**Equus caballus basic leucine zipper and W2 domains 2 (BZW2)**

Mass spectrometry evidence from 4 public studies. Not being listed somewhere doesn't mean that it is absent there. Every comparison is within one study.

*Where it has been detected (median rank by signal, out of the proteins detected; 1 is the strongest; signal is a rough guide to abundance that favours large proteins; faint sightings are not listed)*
• left ventricle: #800 of 4500 (1 study)
• right atrium: #940 of 4800 (1 study)
• right ventricle: #960 of 4600 (1 study)
• left atrium: #1200 of 3500 (2 studies, 1000 to 1400)
• superficial digital flexor tendon: #2100 of 4600 (1 study)
• common digital extensor tendon: #2000 of 3800 (1 study)
• deep digital flexor tendon: #2100 of 3900 (1 study)
• myofibroblasts: #2100 of 3200 (1 study)